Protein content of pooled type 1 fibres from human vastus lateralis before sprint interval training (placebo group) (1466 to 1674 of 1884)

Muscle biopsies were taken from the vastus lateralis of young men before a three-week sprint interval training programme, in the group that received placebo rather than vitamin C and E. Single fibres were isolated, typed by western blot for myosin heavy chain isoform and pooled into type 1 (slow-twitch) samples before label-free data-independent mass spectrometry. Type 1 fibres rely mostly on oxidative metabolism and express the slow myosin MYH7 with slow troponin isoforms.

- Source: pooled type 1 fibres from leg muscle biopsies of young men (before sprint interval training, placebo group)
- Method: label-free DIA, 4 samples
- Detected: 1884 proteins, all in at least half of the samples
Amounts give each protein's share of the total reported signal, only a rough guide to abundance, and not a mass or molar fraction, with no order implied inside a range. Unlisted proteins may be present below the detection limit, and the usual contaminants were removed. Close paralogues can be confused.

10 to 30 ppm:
Gene	Protein
AARSD1	Alanyl-tRNA editing protein Aarsd1
ABHD11	sn-1-specific diacylglycerol lipase ABHD11
ARPC5L	Actin-related protein 2/3 complex subunit 5-like protein
BCAP29	B-cell receptor-associated protein 29
CAP1	Adenylyl cyclase-associated protein 1
EML2	Echinoderm microtubule-associated protein-like 2
FKBP4	Peptidyl-prolyl cis-trans isomerase FKBP4
GARS1	Glycine--tRNA ligase
GGH	Gamma-glutamyl hydrolase
GNB2	Guanine nucleotide-binding protein G(I)/G(S)/G(T) subunit beta-2
HLA-B	HLA class I histocompatibility antigen, B alpha chain
IRGQ	Immunity-related GTPase family Q protein
LACTB2	Endoribonuclease LACTB2
LIMCH1	LIM and calponin homology domains-containing protein 1
MAP1LC3B2/MAP1LC3B	Microtubule-associated protein 1 light chain 3 beta 2
MFN2	Mitofusin-2
NTMT1	N-terminal Xaa-Pro-Lys N-methyltransferase 1
PLIN2	Perilipin-2
PPP5C	Serine/threonine-protein phosphatase 5
PTPN11	Tyrosine-protein phosphatase non-receptor type 11
RAB14	Ras-related protein Rab-14
RAB6A	Ras-related protein Rab-6A
RAD23A	UV excision repair protein RAD23 homolog A
RMDN1	Regulator of microtubule dynamics protein 1
RPL21	Large ribosomal subunit protein eL21
SLC2A4	Solute carrier family 2, facilitated glucose transporter member 4
SLC41A3	Solute carrier family 41 member 3
SNRPD3	Small nuclear ribonucleoprotein Sm D3
SYNE2	Nesprin-2
TATDN1	Deoxyribonuclease TATDN1
TBC1D4	TBC1 domain family member 4
TKT	Transketolase
TMPO	Lamina-associated polypeptide 2, isoforms beta/gamma
TXNRD2	Thioredoxin reductase 2, mitochondrial
USP15	Ubiquitin carboxyl-terminal hydrolase 15
YKT6	Synaptobrevin homolog YKT6

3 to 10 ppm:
Gene name	Protein name
ACOT1	Acyl-coenzyme A thioesterase 1
ACP3	Prostatic acid phosphatase
ADK	Adenosine kinase
AGO1	Protein argonaute-1
AMY1A	Alpha-amylase 1
ANK2	Ankyrin-2
APMAP	Adipocyte plasma membrane-associated protein
APPL1	DCC-interacting protein 13-alpha
ARF6	ADP-ribosylation factor 6
ARL1	ADP-ribosylation factor-like protein 1
ARPC2	Actin-related protein 2/3 complex subunit 2
ASB2	Ankyrin repeat and SOCS box protein 2
ATL3	Atlastin-3
BAG6	Large proline-rich protein BAG6
CA4	Carbonic anhydrase 4
CALD1	Caldesmon
CARS1	Cysteine--tRNA ligase, cytoplasmic
CCS	Copper chaperone for superoxide dismutase
CDV3	Protein CDV3 homolog
CLINT1	Clathrin interactor 1
CNPY2	Protein canopy homolog 2
COBL	Protein cordon-bleu
COL18A1	Collagen alpha-1(XVIII) chain
COPB1	Coatomer subunit beta
COPB2	Coatomer subunit beta'
COPS7A	COP9 signalosome complex subunit 7a
CPPED1	Serine/threonine-protein phosphatase CPPED1
DCPS	m7GpppX diphosphatase
DNM3	Dynamin-3
DOHH	Deoxyhypusine hydroxylase
DOK7	Protein Dok-7
DRG2	Developmentally-regulated GTP-binding protein 2
DUSP29	Dual specificity phosphatase 29
DYNC1I2	Cytoplasmic dynein 1 intermediate chain 2
EFTUD2	116 kDa U5 small nuclear ribonucleoprotein component
EIF3A	Eukaryotic translation initiation factor 3 subunit A
EIF3K	Eukaryotic translation initiation factor 3 subunit K
EIF3M	Eukaryotic translation initiation factor 3 subunit M
EIF4B	Eukaryotic translation initiation factor 4B
EIF5	Eukaryotic translation initiation factor 5
EMC7	Endoplasmic reticulum membrane protein complex subunit 7
EMILIN1	EMILIN-1
EPB42	Protein 4.2
ERAP1	Endoplasmic reticulum aminopeptidase 1
ESYT2	Extended synaptotagmin-2
ETF1	Eukaryotic peptide chain release factor subunit 1
ETFRF1	Electron transfer flavoprotein regulatory factor 1
EZR	Ezrin
FBLN5	Fibulin-5
FBN2	Fibrillin-2
FLOT2	Flotillin-2
FUS	RNA-binding protein FUS
GAA	Lysosomal alpha-glucosidase
GBA1	Lysosomal acid glucosylceramidase
GDI1	Rab GDP dissociation inhibitor alpha
GMPR	GMP reductase 1
GPX7	Glutathione peroxidase 7
HNRNPM	Heterogeneous nuclear ribonucleoprotein M
HSPA12B	Heat shock 70 kDa protein 12B
HUWE1	E3 ubiquitin-protein ligase HUWE1
HYPK	Huntingtin-interacting protein K
IARS1	Isoleucine--tRNA ligase, cytoplasmic
IBA57	Iron-sulfur cluster assembly factor IBA57, mitochondrial
ILF3	Interleukin enhancer-binding factor 3
ILK	Scaffold protein ILK
ILVBL	2-hydroxyacyl-CoA lyase 2
LASP1	LIM and SH3 domain protein 1
LMO7	LIM domain only protein 7
LRRC2	Leucine-rich repeat-containing protein 2
LYPLA2	Acyl-protein thioesterase 2
MAN2C1	Alpha-mannosidase 2C1
MAP2K3	Dual specificity mitogen-activated protein kinase kinase 3
MAP2K6	Dual specificity mitogen-activated protein kinase kinase 6
MAPK3	Mitogen-activated protein kinase 3
MAPRE3	Microtubule-associated protein RP/EB family member 3
MARCKS	Myristoylated alanine-rich C-kinase substrate
MAT2B	Methionine adenosyltransferase 2 subunit beta
MAVS	Mitochondrial antiviral-signaling protein
MLEC	Malectin
MME	Neprilysin
MMUT	Methylmalonyl-CoA mutase, mitochondrial
MRPL19	Large ribosomal subunit protein bL19m
MRPL46	Large ribosomal subunit protein mL46
MRPL48	Large ribosomal subunit protein mL48
MRPS18B	Small ribosomal subunit protein mS40
MRPS34	Small ribosomal subunit protein mS34
MRPS7	Small ribosomal subunit protein uS7m
MTX1	Metaxin-1
NARS2	Asparaginyl-tRNA synthetase
NCCRP1	F-box only protein 50
NCLN	BOS complex subunit NCLN
NDUFAF7	Protein arginine methyltransferase NDUFAF7, mitochondrial
NFS1	Cysteine desulfurase
NIBAN1	Protein Niban 1
NONO	Non-POU domain-containing octamer-binding protein
NRP1	Neuropilin-1
NTPCR	Cancer-related nucleoside-triphosphatase
NUDT2	Bis(5'-nucleosyl)-tetraphosphatase [asymmetrical]
NUDT9	ADP-ribose pyrophosphatase, mitochondrial
NUP98	Nuclear pore complex protein Nup98-Nup96
OPTN	Optineurin
OSBP	Oxysterol-binding protein 1
P4HA1	Prolyl 4-hydroxylase subunit alpha-1
PAFAH1B3	Platelet-activating factor acetylhydrolase IB subunit alpha1
PDP1	[Pyruvate dehydrogenase [acetyl-transferring]]-phosphatase 1, mitochondrial
PFDN4	Prefoldin subunit 4
PGM2	Phosphopentomutase
PIN4	Peptidyl-prolyl cis-trans isomerase NIMA-interacting 4
PITHD1	PITH domain-containing protein 1
PMPCA	Mitochondrial-processing peptidase subunit alpha
PMPCB	Mitochondrial-processing peptidase subunit beta
PPIL3	Peptidyl-prolyl cis-trans isomerase-like 3
PPM1F	Protein phosphatase 1F
PPME1	Protein phosphatase methylesterase 1
PRPF19	Pre-mRNA-processing factor 19
PXN	Paxillin
QNG1	Queuosine 5'-phosphate N-glycosylase/hydrolase
RAB12	Ras-related protein Rab-12
RAB18	Ras-related protein Rab-18
RO60	RNA-binding protein RO60
RPIA	Ribose-5-phosphate isomerase
RPL10	Large ribosomal subunit protein uL16
RPL13	Large ribosomal subunit protein eL13
RPL14	Large ribosomal subunit protein eL14
RPL15	Large ribosomal subunit protein eL15
RPL27A	Large ribosomal subunit protein uL15
RPS11	Small ribosomal subunit protein uS17
RPS14	Small ribosomal subunit protein uS11
RPS18	Small ribosomal subunit protein uS13
RRAS	Ras-related protein R-Ras
RRAS2	Ras-related protein R-Ras2
RSU1	Ras suppressor protein 1
S100A11	Protein S100-A11
S100A16	Protein S100-A16
SEC23IP	SEC23-interacting protein
SERPINB7	Serpin B7
SERPIND1	Heparin cofactor 2
SERPINF2	Alpha-2-antiplasmin
SESN1	Sestrin-1
SFPQ	Splicing factor, proline- and glutamine-rich
SH3GLB1	Endophilin-B1
SH3GLB2	Endophilin-B2
SLC16A3	Monocarboxylate transporter 4
SLC25A46	Mitochondrial outer membrane protein SLC25A46
SMS	Spermine synthase
SNRNP200	U5 small nuclear ribonucleoprotein 200 kDa helicase
SNRPB/SNRPN	Small nuclear ribonucleoprotein-associated proteins B and B'
SPR	Sepiapterin reductase
SPTY2D1	Protein SPT2 homolog
STOML2	Stomatin-like protein 2, mitochondrial
TARS3	Threonine--tRNA ligase 2, cytoplasmic
TBRG4	FAST kinase domain-containing protein 4
THBS4	Thrombospondin-4
THOP1	Thimet oligopeptidase
TMED2	Transmembrane emp24 domain-containing protein 2
TMEM70	Transmembrane protein 70, mitochondrial
TMX1	Thioredoxin-related transmembrane protein 1
TOMM70	Mitochondrial import receptor subunit TOM70
TOR1AIP1	Torsin-1A-interacting protein 1
TPP2	Tripeptidyl-peptidase 2
TUBB2A	Tubulin beta-2A chain
UBA3	NEDD8-activating enzyme E1 catalytic subunit
UBA6	Ubiquitin-like modifier-activating enzyme 6
UBE3A	Ubiquitin-protein ligase E3A
UBXN1	UBX domain-containing protein 1
USP47	Ubiquitin carboxyl-terminal hydrolase 47
USP7	Ubiquitin carboxyl-terminal hydrolase 7
UTRN	Utrophin
VAT1	Synaptic vesicle membrane protein VAT-1 homolog
VPS26A	Vacuolar protein sorting-associated protein 26A
YARS1	Tyrosine--tRNA ligase, cytoplasmic
YWHAH	14-3-3 protein eta
ZZEF1	Zinc finger ZZ-type and EF-hand domain-containing protein 1